FLA15 (Fasciclin-like arabinogalactan protein 15) in Arabidopsis thaliana

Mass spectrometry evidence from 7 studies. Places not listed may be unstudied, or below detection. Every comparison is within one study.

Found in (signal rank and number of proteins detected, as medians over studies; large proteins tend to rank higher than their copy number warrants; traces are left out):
• root: rank 2900 of 7800 (2 studies, 2500 to 3400)
• seedling: rank 3100 of 5600 (2 studies, 2100 to 4000)
• leaf: rank 2700 of 4300 (1 study)

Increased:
• 12 h white light vs 0 h (etiolated) — whole seedlings of Arabidopsis thaliana Col-0 grown 3 days in the dark — 2x (n=3)
• 24 h white light vs 0 h (etiolated) — whole seedlings of Arabidopsis thaliana Col-0 grown 3 days in the dark — 1.6x (n=3)
• nitrogen starvation vs control with nitrogen — Arabidopsis thaliana Col-0 plants — 15x (n=4)
• carbon starvation vs control with carbon, in atg8 nine-gene mutant — Arabidopsis thaliana plants — 2.3x (n=4)
• nitrogen starvation vs control with nitrogen, in atg8 nine-gene mutant — Arabidopsis thaliana plants — 6.5x (n=4)

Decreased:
• ciaf1-1 mutant vs wild type Col-0 — leaves of mature rosette of Arabidopsis thaliana — 1.6x (n=2)